**Arabidopsis thaliana HINT HISTIDINE TRIAD NUCLEOTIDE-BINDING 2**

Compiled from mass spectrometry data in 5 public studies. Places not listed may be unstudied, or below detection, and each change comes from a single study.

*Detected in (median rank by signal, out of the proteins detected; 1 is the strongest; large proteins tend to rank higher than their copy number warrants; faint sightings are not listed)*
* seed  no. 2500 of 7800 (1 study)
* seedling  no. 3200 of 6300 (2 studies, 3000 to 3500)

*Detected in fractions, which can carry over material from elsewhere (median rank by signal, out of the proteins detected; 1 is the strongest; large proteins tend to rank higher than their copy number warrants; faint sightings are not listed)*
* leaf apoplast, apoplastic fluid  no. 490 of 1800 (1 study)
* leaf apoplast, apoplastic fluid (Arabidopsis thaliana with Albugo candida)  no. 560 of 2000 (1 study)
* cell suspension culture, soluble fraction  no. 1700 of 6000 (1 study)